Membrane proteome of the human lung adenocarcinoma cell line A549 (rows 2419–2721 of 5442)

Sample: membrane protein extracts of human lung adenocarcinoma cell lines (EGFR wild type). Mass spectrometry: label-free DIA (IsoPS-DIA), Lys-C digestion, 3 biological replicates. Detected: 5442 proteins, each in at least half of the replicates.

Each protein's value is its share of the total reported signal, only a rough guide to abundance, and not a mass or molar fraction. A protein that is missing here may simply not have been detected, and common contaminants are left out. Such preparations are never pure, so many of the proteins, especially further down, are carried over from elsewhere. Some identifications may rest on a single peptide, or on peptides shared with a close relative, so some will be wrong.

La-related protein 7 (LARP7) [Q4G0J3]: 28 ppm; Serine/arginine-rich splicing factor 7 (SRSF7) [Q16629]: 28 ppm; Nuclear mitotic apparatus protein 1 (NUMA1) [Q14980]: 28 ppm; Sodium- and chloride-dependent creatine transporter 1 (SLC6A8) [P48029]: 28 ppm; N-alpha-acetyltransferase 15, NatA auxiliary subunit (NAA15) [Q9BXJ9]: 28 ppm; Small ribosomal subunit protein uS12m (MRPS12) [O15235]: 28 ppm; Vesicle transport through interaction with t-SNAREs homolog 1A (VTI1A) [Q96AJ9]: 28 ppm; Protein kinase C and casein kinase substrate in neurons protein 2 (PACSIN2) [Q9UNF0]: 28 ppm; Stathmin-3 (STMN3) [Q9NZ72]: 28 ppm, seen in 2 of 3; Small ribosomal subunit protein mS40 (MRPS18B) [Q9Y676]: 28 ppm.
Histone-binding protein RBBP7 (RBBP7) [Q16576]: 28 ppm; Abl interactor 2 (ABI2) [Q9NYB9]: 28 ppm; Transient receptor potential cation channel subfamily A member 1 (TRPA1) [O75762]: 28 ppm; Rap1 GTPase-GDP dissociation stimulator 1 (RAP1GDS1) [P52306]: 28 ppm; Periodic tryptophan protein 2 homolog (PWP2) [Q15269]: 28 ppm; Diacylglycerol kinase epsilon (DGKE) [P52429]: 28 ppm; AP-3 complex subunit beta-1 (AP3B1) [O00203]: 28 ppm; Dedicator of cytokinesis protein 5 (DOCK5) [Q9H7D0]: 28 ppm; C-Jun-amino-terminal kinase-interacting protein 4 (SPAG9) [O60271]: 28 ppm; Small ribosomal subunit protein mS26 (MRPS26) [Q9BYN8]: 28 ppm.
Ubiquitin carboxyl-terminal hydrolase 33 (USP33) [Q8TEY7]: 28 ppm; Prolyl 4-hydroxylase subunit alpha-2 (P4HA2) [O15460]: 28 ppm; Eukaryotic translation initiation factor 1A, Y-chromosomal (EIF1AY/EIF1AX) [O14602]: 28 ppm; AP-3 complex subunit delta-1 (AP3D1) [O14617]: 28 ppm; Probable cysteine--tRNA ligase, mitochondrial (CARS2) [Q9HA77]: 28 ppm; Small ribosomal subunit protein eS28 (RPS28) [P62857]: 28 ppm; SERPINE1 mRNA-binding protein 1 (SERBP1) [Q8NC51]: 28 ppm; Lon protease homolog 2, peroxisomal (LONP2) [Q86WA8]: 28 ppm; Constitutive coactivator of PPAR-gamma-like protein 1 (FAM120A) [Q9NZB2]: 28 ppm; Corrinoid adenosyltransferase MMAB (MMAB) [Q96EY8]: 28 ppm.
N-acylneuraminate cytidylyltransferase (CMAS) [Q8NFW8]: 28 ppm; Band 4.1-like protein 3 (EPB41L3) [Q9Y2J2]: 28 ppm; Discoidin, CUB and LCCL domain-containing protein 1 (DCBLD1) [Q8N8Z6]: 28 ppm; Chloride intracellular channel protein 4 (CLIC4) [Q9Y696]: 28 ppm; Endoplasmic reticulum membrane adapter protein XK (XK) [P51811]: 28 ppm; Sorting nexin-27 (SNX27) [Q96L92]: 27 ppm; Emerin (EMD) [P50402]: 27 ppm; Interleukin-13 receptor subunit alpha-1 (IL13RA1) [P78552]: 27 ppm; mRNA turnover protein 4 homolog (MRTO4) [Q9UKD2]: 27 ppm; Heterogeneous nuclear ribonucleoprotein H (HNRNPH1) [P31943]: 27 ppm.
Tumor necrosis factor receptor superfamily member 1A (TNFRSF1A) [P19438]: 27 ppm; Synaptotagmin-13 (SYT13) [Q7L8C5]: 27 ppm; Serine/threonine-protein kinase/endoribonuclease IRE1 (ERN1) [O75460]: 27 ppm; Tight junction protein 1 (TJP1) [Q07157]: 27 ppm; Alpha/beta hydrolase domain-containing protein 17B (ABHD17B) [Q5VST6]: 27 ppm; Proteasome subunit beta type-3 (PSMB3) [P49720]: 27 ppm; UL16-binding protein 3 (ULBP3) [Q9BZM4]: 27 ppm; Insulin-like growth factor 2 mRNA-binding protein 1 (IGF2BP1) [Q9NZI8]: 27 ppm; Nuclear factor NF-kappa-B p105 subunit (NFKB1) [P19838]: 27 ppm, seen in 2 of 3; Glycogenin-1 (GYG1) [P46976]: 27 ppm.
Plexin-A2 (PLXNA2) [O75051]: 27 ppm; Telomere-associated protein RIF1 (RIF1) [Q5UIP0]: 27 ppm; Basal cell adhesion molecule (BCAM) [P50895]: 27 ppm; Adiponectin receptor protein 1 (ADIPOR1) [Q96A54]: 27 ppm; Tissue alpha-L-fucosidase (FUCA1) [P04066]: 27 ppm; Liprin-beta-2 (PPFIBP2) [Q8ND30]: 27 ppm; Myosin-10 (MYH10) [P35580]: 27 ppm; Thioredoxin domain-containing protein 11 (TXNDC11) [Q6PKC3]: 27 ppm; E3 ubiquitin-protein ligase NEDD4-like (NEDD4L) [Q96PU5]: 27 ppm; TIP41-like protein (TIPRL) [O75663]: 27 ppm.
Serine-threonine kinase receptor-associated protein (STRAP) [Q9Y3F4]: 27 ppm; Inositol 1,4,5-trisphosphate receptor-interacting protein (ITPRIP) [Q8IWB1]: 27 ppm; Enhancer of mRNA-decapping protein 4 (EDC4) [Q6P2E9]: 27 ppm; Receptor-type tyrosine-protein phosphatase mu (PTPRM) [P28827]: 27 ppm; Coatomer subunit delta (ARCN1) [P48444]: 27 ppm; Septin-7 (SEPTIN7) [Q16181]: 27 ppm; Tyrosine-protein kinase receptor UFO (AXL) [P30530]: 27 ppm; GTP:AMP phosphotransferase AK3, mitochondrial (AK3) [Q9UIJ7]: 27 ppm; Ankycorbin (RAI14) [Q9P0K7]: 27 ppm; ATP-dependent 6-phosphofructokinase, liver type (PFKL) [P17858]: 27 ppm.
Neurogenic locus notch homolog protein 2 (NOTCH2) [Q04721]: 27 ppm; FAST kinase domain-containing protein 2, mitochondrial (FASTKD2) [Q9NYY8]: 27 ppm; Neutral amino acid transporter A (SLC1A4) [P43007]: 27 ppm; Opsin-3 (OPN3) [Q9H1Y3]: 27 ppm; Band 4.1-like protein 1 (EPB41L1) [Q9H4G0]: 27 ppm; Calcyclin-binding protein (CACYBP) [Q9HB71]: 27 ppm; Replication factor C subunit 3 (RFC3) [P40938]: 27 ppm; Caprin-1 (CAPRIN1) [Q14444]: 27 ppm; Ankyrin repeat and IBR domain-containing protein 1 (ANKIB1) [Q9P2G1]: 27 ppm; General transcription and DNA repair factor IIH helicase subunit XPD (ERCC2) [P18074]: 27 ppm.
NADH dehydrogenase [ubiquinone] iron-sulfur protein 8, mitochondrial (NDUFS8) [O00217]: 27 ppm; Golgi resident protein GCP60 (ACBD3) [Q9H3P7]: 26 ppm; Metal transporter CNNM2 (CNNM2) [Q9H8M5]: 26 ppm; Phenylalanine--tRNA ligase alpha subunit (FARSA) [Q9Y285]: 26 ppm; Hippocampus abundant transcript-like protein 1 (MFSD14B) [Q5SR56]: 26 ppm; Isochorismatase domain-containing protein 2 (ISOC2) [Q96AB3]: 26 ppm; Asparagine synthetase [glutamine-hydrolyzing] (ASNS) [P08243]: 26 ppm; Beta-1,4-glucuronyltransferase 1 (B4GAT1) [O43505]: 26 ppm; Deoxyribonuclease-1-like 1 (DNASE1L1) [P49184]: 26 ppm; Small integral membrane protein 8 (SMIM8) [Q96KF7]: 26 ppm.
Transmembrane anterior posterior transformation protein 1 homolog (TAPT1) [Q6NXT6]: 26 ppm; Adenylate cyclase type 9 (ADCY9) [O60503]: 26 ppm; Ribose-phosphate pyrophosphokinase 2 (PRPS2) [P11908]: 26 ppm; 26S proteasome non-ATPase regulatory subunit 4 (PSMD4) [P55036]: 26 ppm; H/ACA ribonucleoprotein complex subunit 3 (NOP10) [Q9NPE3]: 26 ppm; Lipoamide acyltransferase component of branched-chain alpha-keto acid dehydrogenase complex, mitochondrial (DBT) [P11182]: 26 ppm; RING finger and SPRY domain-containing protein 1 (RSPRY1) [Q96DX4]: 26 ppm; ER membrane protein complex subunit 2 (EMC2) [Q15006]: 26 ppm; Pleckstrin homology domain-containing family G member 3 (PLEKHG3) [A1L390]: 26 ppm; Large ribosomal subunit protein bL19m (MRPL19) [P49406]: 26 ppm.
Palmitoyltransferase ZDHHC9 (ZDHHC9) [Q9Y397]: 26 ppm; Proteasome subunit beta type-7 (PSMB7) [Q99436]: 26 ppm; Integrator complex subunit 7 (INTS7) [Q9NVH2]: 26 ppm; RNA-binding protein RO60 (RO60) [P10155]: 26 ppm; Cytosolic acyl coenzyme A thioester hydrolase (ACOT7) [O00154]: 26 ppm; Protein Aster-A (GRAMD1A) [Q96CP6]: 26 ppm; E3 ubiquitin-protein ligase TRIP12 (TRIP12) [Q14669]: 26 ppm; Plastin-1 (PLS1) [Q14651]: 26 ppm; Golgin subfamily A member 7 (GOLGA7) [Q7Z5G4]: 26 ppm; Unconventional myosin-VI (MYO6) [Q9UM54]: 26 ppm.
Disks large homolog 5 (DLG5) [Q8TDM6]: 26 ppm; Nuclear pore complex protein Nup85 (NUP85) [Q9BW27]: 26 ppm; FERM, ARHGEF and pleckstrin domain-containing protein 1 (FARP1) [Q9Y4F1]: 26 ppm; F-box/LRR-repeat protein 20 (FBXL20) [Q96IG2]: 26 ppm; Eukaryotic translation initiation factor 3 subunit E (EIF3E) [P60228]: 26 ppm; Protein PIGBOS1 (PIGBOS1) [A0A0B4J2F0]: 26 ppm; Torsin-1A (TOR1A) [O14656]: 26 ppm; DNA-directed RNA polymerase I subunit RPA49 (POLR1E) [Q9GZS1]: 26 ppm; TSC22 domain family protein 2 (TSC22D2) [O75157]: 26 ppm; V-type proton ATPase subunit C 1 (ATP6V1C1) [P21283]: 26 ppm.
Tectonic-2 (TCTN2) [Q96GX1]: 26 ppm; Inorganic pyrophosphatase (PPA1) [Q15181]: 26 ppm; Pyruvate dehydrogenase phosphatase regulatory subunit, mitochondrial (PDPR) [Q8NCN5]: 26 ppm; Protein YIPF6 (YIPF6) [Q96EC8]: 26 ppm; Proteinase-activated receptor 2 (F2RL1) [P55085]: 26 ppm; LHFPL tetraspan subfamily member 2 protein (LHFPL2) [Q6ZUX7]: 25 ppm; Probable tRNA(His) guanylyltransferase (THG1L) [Q9NWX6]: 25 ppm; Guanine nucleotide-binding protein G(I)/G(S)/G(O) subunit gamma-10 (GNG10) [P50151]: 25 ppm; Glutamyl-tRNA(Gln) amidotransferase subunit A, mitochondrial (QRSL1) [Q9H0R6]: 25 ppm; Ras-related protein Rab-6B (RAB6B) [Q9NRW1]: 25 ppm.
Beta-catenin-like protein 1 (CTNNBL1) [Q8WYA6]: 25 ppm; Small nuclear ribonucleoprotein E (SNRPE) [P62304]: 25 ppm; Synaptogyrin-1 (SYNGR1) [O43759]: 25 ppm; Magnesium transporter MRS2 homolog, mitochondrial (MRS2) [Q9HD23]: 25 ppm; NEDD8-conjugating enzyme Ubc12 (UBE2M) [P61081]: 25 ppm; Gamma-aminobutyric acid receptor subunit alpha-5 (GABRA5) [P31644]: 25 ppm; Leukocyte elastase inhibitor (SERPINB1) [P30740]: 25 ppm; RUN and FYVE domain-containing protein 1 (RUFY1) [Q96T51]: 25 ppm; Large ribosomal subunit protein bL27m (MRPL27) [Q9P0M9]: 25 ppm; Exosome complex component RRP46 (EXOSC5) [Q9NQT4]: 25 ppm.
KN motif and ankyrin repeat domain-containing protein 2 (KANK2) [Q63ZY3]: 25 ppm; Deoxyguanosine kinase, mitochondrial (DGUOK) [Q16854]: 25 ppm; Gamma-aminobutyric acid receptor subunit beta-1 (GABRB1/GABRB3/GABRB2) [P18505]: 25 ppm; Ras suppressor protein 1 (RSU1) [Q15404]: 25 ppm; Insulin-like growth factor-binding protein 3 (IGFBP3) [P17936]: 25 ppm; Ras-related GTP-binding protein C (RRAGC) [Q9HB90]: 25 ppm; UDP-glucuronosyltransferase 1A7 (UGT1A7/UGT1A10/UGT1A8) [Q9HAW7]: 25 ppm; Transmembrane protein 168 (TMEM168) [Q9H0V1]: 25 ppm; Nucleoporin NUP188 (NUP188) [Q5SRE5]: 25 ppm; Surfeit locus protein 1 (SURF1) [Q15526]: 25 ppm.
Mitochondrial basic amino acids transporter (SLC25A29) [Q8N8R3]: 25 ppm; IgGFc-binding protein (FCGBP) [Q9Y6R7]: 25 ppm; CD99 antigen (CD99) [P14209]: 25 ppm; Xaa-Pro dipeptidase (PEPD) [P12955]: 25 ppm; Mitochondrial 2-oxodicarboxylate carrier (SLC25A21) [Q9BQT8]: 25 ppm; Fermitin family homolog 2 (FERMT2) [Q96AC1]: 25 ppm; RNA cytosine C(5)-methyltransferase NSUN2 (NSUN2) [Q08J23]: 25 ppm; cAMP-dependent protein kinase catalytic subunit alpha (PRKACA) [P17612]: 25 ppm; NPC intracellular cholesterol transporter 2 (NPC2) [P61916]: 25 ppm; Ubiquitin-conjugating enzyme E2 N (UBE2N/UBE2NL) [P61088]: 25 ppm.
Condensin complex subunit 1 (NCAPD2) [Q15021]: 25 ppm; F-actin-capping protein subunit alpha-2 (CAPZA2) [P47755]: 25 ppm; Tyrosine-protein phosphatase non-receptor type substrate 1 (SIRPA) [P78324]: 25 ppm; Peroxisomal succinyl-coenzyme A thioesterase (ACOT4) [Q8N9L9]: 25 ppm; Diacylglycerol lipase-beta (DAGLB) [Q8NCG7]: 25 ppm; Ribosome production factor 1 (RPF1) [Q9H9Y2]: 25 ppm; AP-1 complex subunit beta-1 (AP1B1) [Q10567]: 25 ppm; FYVE and coiled-coil domain-containing protein 1 (FYCO1) [Q9BQS8]: 25 ppm; Inactive rhomboid protein 1 (RHBDF1) [Q96CC6]: 25 ppm; Secretory carrier-associated membrane protein 5 (SCAMP5) [Q8TAC9]: 25 ppm.
Neutrophil gelatinase-associated lipocalin (LCN2) [P80188]: 25 ppm; Consortin (CNST) [Q6PJW8]: 25 ppm; Beta-arrestin-1 (ARRB1) [P49407]: 25 ppm; Kidney mitochondrial carrier protein 1 (SLC25A30) [Q5SVS4]: 25 ppm; Bleomycin hydrolase (BLMH) [Q13867]: 25 ppm; Sec1 family domain-containing protein 1 (SCFD1) [Q8WVM8]: 25 ppm; NAD-dependent malic enzyme, mitochondrial (ME2) [P23368]: 24 ppm; Exocyst complex component 5 (EXOC5) [O00471]: 24 ppm; ER membrane protein complex subunit 8 (EMC8) [O43402]: 24 ppm; Actin-related protein 2/3 complex subunit 5 (ARPC5) [O15511]: 24 ppm.
Serine/threonine-protein kinase mTOR (MTOR) [P42345]: 24 ppm; DNA (cytosine-5)-methyltransferase 1 (DNMT1) [P26358]: 24 ppm; DNA-directed RNA polymerase II subunit RPB1 (POLR2A) [P24928]: 24 ppm; Protein regulator of cytokinesis 1 (PRC1) [O43663]: 24 ppm; Biliverdin reductase A (BLVRA) [P53004]: 24 ppm; pre-rRNA 2'-O-ribose RNA methyltransferase FTSJ3 (FTSJ3) [Q8IY81]: 24 ppm; N-sulphoglucosamine sulphohydrolase (SGSH) [P51688]: 24 ppm; Large ribosomal subunit protein eL42 (RPL36A) [P83881]: 24 ppm; Formin-binding protein 1-like (FNBP1L) [Q5T0N5]: 24 ppm; Heterogeneous nuclear ribonucleoprotein A/B (HNRNPAB) [Q99729]: 24 ppm.
ATP-dependent DNA helicase DDX31 (DDX31) [Q9H8H2]: 24 ppm; Phosphatidylinositol N-acetylglucosaminyltransferase subunit H (PIGH) [Q14442]: 24 ppm; Galactosylceramide sulfotransferase (GAL3ST1) [Q99999]: 24 ppm; Translational activator of cytochrome c oxidase 1 (TACO1) [Q9BSH4]: 24 ppm; Protein FAM98B (FAM98B) [Q52LJ0]: 24 ppm; Transmembrane protein with metallophosphoesterase domain (TMPPE) [Q6ZT21]: 24 ppm; Nucleolar protein 4 (NOL4) [O94818]: 24 ppm; Probable ATP-dependent RNA helicase DDX27 (DDX27) [Q96GQ7]: 24 ppm; DNA replication licensing factor MCM7 (MCM7) [P33993]: 24 ppm; Double-strand-break repair protein rad21 homolog (RAD21) [O60216]: 24 ppm, seen in 2 of 3.
Vitamin K-dependent gamma-carboxylase (GGCX) [P38435]: 24 ppm; Ras GTPase-activating-like protein IQGAP2 (IQGAP2) [Q13576]: 24 ppm; Heme A synthase COX15 (COX15) [Q7KZN9]: 24 ppm; 2-iminobutanoate/2-iminopropanoate deaminase (RIDA) [P52758]: 24 ppm; Large ribosomal subunit protein uL24m (MRPL24) [Q96A35]: 24 ppm; Sorting nexin-13 (SNX13) [Q9Y5W8]: 24 ppm; Carbohydrate sulfotransferase 7 (CHST7) [Q9NS84]: 24 ppm; Peroxisomal ATPase PEX6 (PEX6) [Q13608]: 24 ppm; Eukaryotic translation initiation factor 2 subunit 1 (EIF2S1) [P05198]: 24 ppm; 2',5'-phosphodiesterase 12 (PDE12) [Q6L8Q7]: 24 ppm.
Vacuolar protein sorting-associated protein 4B (VPS4B) [O75351]: 24 ppm; Eukaryotic translation initiation factor 1b (EIF1B/EIF1) [O60739]: 24 ppm; ORM1-like protein 3 (ORMDL3) [Q8N138]: 24 ppm; Tripartite motif-containing protein 16 (TRIM16) [O95361]: 24 ppm; Mitochondrial import inner membrane translocase subunit Tim13 (TIMM13) [Q9Y5L4]: 24 ppm; Serine/threonine-protein kinase Nek9 (NEK9) [Q8TD19]: 24 ppm; Nascent polypeptide-associated complex subunit alpha, muscle-specific form (NACA) [E9PAV3]: 24 ppm; Dermatan-sulfate epimerase (DSE) [Q9UL01]: 24 ppm; C-Maf-inducing protein (CMIP) [Q8IY22]: 24 ppm; Small ribosomal subunit protein bS21m (MRPS21) [P82921]: 24 ppm.
Myelin regulatory factor (MYRF) [Q9Y2G1]: 24 ppm; Cysteine--tRNA ligase, cytoplasmic (CARS1) [P49589]: 24 ppm; Semaphorin-3C (SEMA3C) [Q99985]: 23 ppm; Nucleoside diphosphate kinase, mitochondrial (NME4) [O00746]: 23 ppm; Voltage-dependent calcium channel gamma-6 subunit (CACNG6) [Q9BXT2]: 23 ppm; Rac GTPase-activating protein 1 (RACGAP1) [Q9H0H5]: 23 ppm; Medium-chain acyl-CoA ligase ACSF2, mitochondrial (ACSF2) [Q96CM8]: 23 ppm; Xylosyltransferase 2 (XYLT2) [Q9H1B5]: 23 ppm; Retinol dehydrogenase 13 (RDH13) [Q8NBN7]: 23 ppm; Protein disulfide-isomerase A5 (PDIA5) [Q14554]: 23 ppm.
Protein cholesin (CHLSN) [Q9BRJ6]: 23 ppm; Ubiquitin carboxyl-terminal hydrolase 7 (USP7) [Q93009]: 23 ppm; LLGL scribble cell polarity complex component 2 (LLGL2) [Q6P1M3]: 23 ppm; Protein HEG homolog 1 (HEG1) [Q9ULI3]: 23 ppm; Hsp90 co-chaperone Cdc37 (CDC37) [Q16543]: 23 ppm; Histone-binding protein RBBP4 (RBBP4) [Q09028]: 23 ppm; Dehydrodolichyl diphosphate synthase complex subunit NUS1 (NUS1) [Q96E22]: 23 ppm; ATP-binding cassette sub-family A member 2 (ABCA2) [Q9BZC7]: 23 ppm; Activated RNA polymerase II transcriptional coactivator p15 (SUB1) [P53999]: 23 ppm; Extracellular matrix organizing protein FRAS1 (FRAS1) [Q86XX4]: 23 ppm.
Polypeptide N-acetylgalactosaminyltransferase 11 (GALNT11) [Q8NCW6]: 23 ppm; Casein kinase II subunit alpha' (CSNK2A2) [P19784]: 23 ppm; Ribosome assembly protein METTL17, mitochondrial (METTL17) [Q9H7H0]: 23 ppm; Polyadenylate-binding protein-interacting protein 1 (PAIP1) [Q9H074]: 23 ppm; Phospholipid phosphatase 3 (PLPP3) [O14495]: 23 ppm; ADP-ribosylation factor 4 (ARF4) [P18085]: 23 ppm; 2-oxoglutarate and iron-dependent oxygenase domain-containing protein 3 (OGFOD3) [Q6PK18]: 23 ppm; NAD kinase 2, mitochondrial (NADK2) [Q4G0N4]: 23 ppm; Proton-coupled amino acid transporter 1 (SLC36A1) [Q7Z2H8]: 23 ppm; UL16-binding protein 6 (RAET1L/ULBP2) [Q5VY80]: 23 ppm.
Embigin (EMB) [Q6PCB8]: 23 ppm; Kinesin-like protein KIF23 (KIF23) [Q02241]: 23 ppm; Pre-mRNA-splicing factor 38A (PRPF38A) [Q8NAV1]: 23 ppm; SWI/SNF-related matrix-associated actin-dependent regulator of chromatin subfamily D member 2 (SMARCD2) [Q92925]: 23 ppm; Vesicle-associated membrane protein 8 (VAMP8) [Q9BV40]: 23 ppm; Protein Njmu-R1 (C17orf75) [Q9HAS0]: 23 ppm; Ras-related protein Rap-2c (RAP2C) [Q9Y3L5]: 23 ppm; Cofilin-2 (CFL2) [Q9Y281]: 23 ppm; Tudor and KH domain-containing protein (TDRKH) [Q9Y2W6]: 23 ppm; Protein kinase C and casein kinase substrate in neurons protein 3 (PACSIN3) [Q9UKS6]: 23 ppm.
GPI alpha-1,4-mannosyltransferase I, catalytic subunit (PIGM) [Q9H3S5]: 23 ppm; Cysteine and histidine-rich domain-containing protein 1 (CHORDC1) [Q9UHD1]: 23 ppm; LIM and senescent cell antigen-like-containing domain protein 1 (LIMS1/LIMS2) [P48059]: 23 ppm; Interferon gamma receptor 1 (IFNGR1) [P15260]: 23 ppm; TATA-binding protein-associated factor 2N (TAF15) [Q92804]: 23 ppm; Obg-like ATPase 1 (OLA1) [Q9NTK5]: 23 ppm; Alpha-parvin (PARVA) [Q9NVD7]: 23 ppm; DNA topoisomerase 2-alpha (TOP2A) [P11388]: 23 ppm; Threonine synthase-like 1 (THNSL1) [Q8IYQ7]: 23 ppm; Uveal autoantigen with coiled-coil domains and ankyrin repeats (UACA) [Q9BZF9]: 23 ppm.
MTOR-associated protein MEAK7 (MEAK7) [Q6P9B6]: 23 ppm; Small ubiquitin-related modifier 3 (SUMO3/SUMO2/SUMO4) [P55854]: 22 ppm; High mobility group protein HMG-I/HMG-Y (HMGA1) [P17096]: 22 ppm; FERM, ARHGEF and pleckstrin domain-containing protein 2 (FARP2) [O94887]: 22 ppm; Large ribosomal subunit protein eL43 (RPL37A) [P61513]: 22 ppm; Nucleoprotein TPR (TPR) [P12270]: 22 ppm; Next to BRCA1 gene 1 protein (NBR1) [Q14596]: 22 ppm; AP-3 complex subunit mu-1 (AP3M1) [Q9Y2T2]: 22 ppm; Thioredoxin-like protein 1 (TXNL1) [O43396]: 22 ppm; Vacuolar protein sorting-associated protein 41 homolog (VPS41) [P49754]: 22 ppm.
NADP-dependent malic enzyme (ME1) [P48163]: 22 ppm; MKI67 FHA domain-interacting nucleolar phosphoprotein (NIFK) [Q9BYG3]: 22 ppm; Golgin subfamily A member 2 (GOLGA2) [Q08379]: 22 ppm; ADP-ribosylation factor-like protein 6-interacting protein 1 (ARL6IP1) [Q15041]: 22 ppm; NEDD4-like E3 ubiquitin-protein ligase WWP1 (WWP1) [Q9H0M0]: 22 ppm; Ras-related protein Rab-3D (RAB3D) [O95716]: 22 ppm; Pinin (PNN) [Q9H307]: 22 ppm; Paralemmin-1 (PALM) [O75781]: 22 ppm; Glutamine--tRNA ligase (QARS1) [P47897]: 22 ppm; Transmembrane protein 248 (TMEM248) [Q9NWD8]: 22 ppm.
Eukaryotic translation initiation factor 3 subunit K (EIF3K) [Q9UBQ5]: 22 ppm; Uncharacterized protein KIAA1671 (KIAA1671) [Q9BY89]: 22 ppm; Coatomer subunit gamma-2 (COPG2) [Q9UBF2]: 22 ppm; Palmitoyl-protein thioesterase 1 (PPT1) [P50897]: 22 ppm; AP-2 complex subunit sigma (AP2S1) [P53680]: 22 ppm; 26S proteasome non-ATPase regulatory subunit 8 (PSMD8) [P48556]: 22 ppm; Dystrophin (DMD) [P11532]: 22 ppm, seen in 2 of 3; Alpha-mannosidase 2x (MAN2A2) [P49641]: 22 ppm; C-terminal-binding protein 1 (CTBP1) [Q13363]: 22 ppm; Gamma-soluble NSF attachment protein (NAPG) [Q99747]: 22 ppm.
Rhophilin-2 (RHPN2) [Q8IUC4]: 22 ppm; E3 ubiquitin-protein ligase MARCHF8 (MARCHF8) [Q5T0T0]: 22 ppm; Beta-klotho (KLB) [Q86Z14]: 22 ppm.